Chlorocebus sabaeus UBA5 – Ubiquitin like modifier activating enzyme 5

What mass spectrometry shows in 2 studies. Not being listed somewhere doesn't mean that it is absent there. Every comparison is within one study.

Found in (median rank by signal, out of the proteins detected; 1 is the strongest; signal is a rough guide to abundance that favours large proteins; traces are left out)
- Vero E6 cells (Chlorocebus sabaeus with Severe acute respiratory syndrome coronavirus 2) — no. 3000 of 6100 (1 study)
- Vero E6 cells — no. 3300 of 6100 (1 study)
- COS-7 cells — no. 4700 of 7900 (1 study)